**Saccharomyces cerevisiae SND1, SRP-independent targeting protein 1**

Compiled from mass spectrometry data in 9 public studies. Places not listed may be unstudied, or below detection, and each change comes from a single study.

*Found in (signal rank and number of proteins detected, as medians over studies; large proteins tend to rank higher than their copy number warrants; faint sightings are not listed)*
- cultured cells; #2400 of 3800 (5 studies, 2000 to 2900)

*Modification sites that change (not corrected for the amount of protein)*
- S301 phosphorylation (Q04007): 8 days of starvation vs exponential growth, both untreated [Saccharomyces cerevisiae cells grown in SD medium]: 4.9-fold higher (n=3)
- S334 phosphorylation (Q04007): nitrogen starvation vs exponential growth, wild type [Saccharomyces cerevisiae wild-type cells grown in synthetic dextrose complete medium]: 1.8-fold lower (n=6)
- S392 phosphorylation (Q04007): rapamycin for 1 h vs untreated, in npr1 deletion cells [Saccharomyces cerevisiae cells grown in synthetic dextrose complete medium]: 2.6-fold lower (n=3)
- S392 phosphorylation (Q04007): nitrogen starvation vs exponential growth, wild type [Saccharomyces cerevisiae wild-type cells grown in synthetic dextrose complete medium]: 3.2-fold lower (n=6)
- S401 phosphorylation (Q04007): nitrogen starvation vs exponential growth, wild type [Saccharomyces cerevisiae wild-type cells grown in synthetic dextrose complete medium]: 1.8-fold lower (n=6)
- S403 phosphorylation (Q04007): nitrogen starvation vs exponential growth, wild type [Saccharomyces cerevisiae wild-type cells grown in synthetic dextrose complete medium]: 1.8-fold higher (n=6)
- S412 phosphorylation (Q04007): nitrogen starvation vs exponential growth, wild type [Saccharomyces cerevisiae wild-type cells grown in synthetic dextrose complete medium]: 1.5-fold lower (n=6)
- S412 phosphorylation (Q04007): starvation vs exponential growth [Saccharomyces cerevisiae BY4741 cells]: 1.7-fold higher (n=2)
- S515 phosphorylation (Q04007): nitrogen starvation vs exponential growth, wild type [Saccharomyces cerevisiae wild-type cells grown in synthetic dextrose complete medium]: 1.6-fold lower (n=6)
- S515 phosphorylation (Q04007): starvation vs exponential growth [Saccharomyces cerevisiae BY4741 cells]: 2.3-fold lower (n=2)
- S521 phosphorylation (Q04007): rapamycin for 1 h vs untreated, in npr1 deletion cells [Saccharomyces cerevisiae cells grown in synthetic dextrose complete medium]: 1.6-fold higher (n=3)
- S542 phosphorylation (Q04007): nitrogen starvation vs exponential growth, wild type [Saccharomyces cerevisiae wild-type cells grown in synthetic dextrose complete medium]: 1.9-fold lower (n=6)
- S542 phosphorylation (Q04007): starvation vs exponential growth [Saccharomyces cerevisiae BY4741 cells]: 5.4-fold lower (n=2)
- S564 phosphorylation (Q04007): nitrogen starvation vs exponential growth, wild type [Saccharomyces cerevisiae wild-type cells grown in synthetic dextrose complete medium]: 1.8-fold higher (n=6)
- S575 phosphorylation (Q04007): nitrogen starvation vs exponential growth, wild type [Saccharomyces cerevisiae wild-type cells grown in synthetic dextrose complete medium]: 1.7-fold lower (n=6)
- S602 phosphorylation (Q04007): nitrogen starvation vs exponential growth, wild type [Saccharomyces cerevisiae wild-type cells grown in synthetic dextrose complete medium]: 3.4-fold lower (n=6)
- S603 phosphorylation (Q04007): nitrogen starvation vs exponential growth, wild type [Saccharomyces cerevisiae wild-type cells grown in synthetic dextrose complete medium]: 2.9-fold lower (n=6)
- S674 phosphorylation (Q04007): rim15 deletion vs wild type, both treated with rapamycin for 1 h [Saccharomyces cerevisiae cells grown in synthetic dextrose complete medium]: 2.6-fold lower (n=3)
- S674 phosphorylation (Q04007): nitrogen starvation vs exponential growth, wild type [Saccharomyces cerevisiae wild-type cells grown in synthetic dextrose complete medium]: 2.4-fold lower (n=6)
- S684 phosphorylation (Q04007): nitrogen starvation vs exponential growth, wild type [Saccharomyces cerevisiae wild-type cells grown in synthetic dextrose complete medium]: 2.4-fold lower (n=6)
- S692 phosphorylation (Q04007): 8 days of starvation vs exponential growth, both untreated [Saccharomyces cerevisiae cells grown in SD medium]: 4.2-fold lower (n=3)
- S692 phosphorylation (Q04007): heat shock vs exponential growth, both untreated [Saccharomyces cerevisiae cells grown in SD medium]: 1.9-fold lower (n=3)
- S692 phosphorylation (Q04007): nitrogen starvation vs exponential growth, wild type [Saccharomyces cerevisiae wild-type cells grown in synthetic dextrose complete medium]: 1.7-fold lower (n=6)
- S692 phosphorylation (Q04007): starvation vs exponential growth [Saccharomyces cerevisiae BY4741 cells]: 2.8-fold lower (n=2)
- S694 phosphorylation (Q04007): nitrogen starvation vs exponential growth, wild type [Saccharomyces cerevisiae wild-type cells grown in synthetic dextrose complete medium]: 3.3-fold lower (n=6)
- S706 phosphorylation (Q04007): heat shock vs exponential growth, both untreated [Saccharomyces cerevisiae cells grown in SD medium]: 2.5-fold lower (n=3)
- S715 phosphorylation (Q04007): nitrogen starvation vs exponential growth, wild type [Saccharomyces cerevisiae wild-type cells grown in synthetic dextrose complete medium]: 2.8-fold lower (n=6)
- T605 phosphorylation (Q04007): heat shock vs exponential growth, both untreated [Saccharomyces cerevisiae cells grown in SD medium]: 2.4-fold higher (n=3)
- T605 phosphorylation (Q04007): nitrogen starvation vs exponential growth, wild type [Saccharomyces cerevisiae wild-type cells grown in synthetic dextrose complete medium]: 1.6-fold lower (n=6)
- T665 phosphorylation (Q04007): nitrogen starvation vs exponential growth, wild type [Saccharomyces cerevisiae wild-type cells grown in synthetic dextrose complete medium]: 8.6-fold lower (n=6)
- T740 phosphorylation (Q04007): rapamycin for 1 h vs untreated, in npr1 deletion cells [Saccharomyces cerevisiae cells grown in synthetic dextrose complete medium]: 2-fold higher (n=3)
- T740 phosphorylation (Q04007): nitrogen starvation vs exponential growth, wild type [Saccharomyces cerevisiae wild-type cells grown in synthetic dextrose complete medium]: 2.9-fold higher (n=6)